AGAP3 ArfGAP with GTPase domain, ankyrin repeat and PH domain 3 in Macaca fascicularis [A0A2K5WHZ2]

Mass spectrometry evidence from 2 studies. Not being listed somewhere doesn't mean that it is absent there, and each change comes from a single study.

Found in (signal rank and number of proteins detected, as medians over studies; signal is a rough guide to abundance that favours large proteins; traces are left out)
cerebral cortex	rank 950 of 5300 (1 study)
spinal cord	rank 2500 of 5200 (1 study)

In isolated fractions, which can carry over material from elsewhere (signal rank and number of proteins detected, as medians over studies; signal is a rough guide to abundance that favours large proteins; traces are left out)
cerebral cortex, synaptosomes	rank 1200 of 7900 (1 study)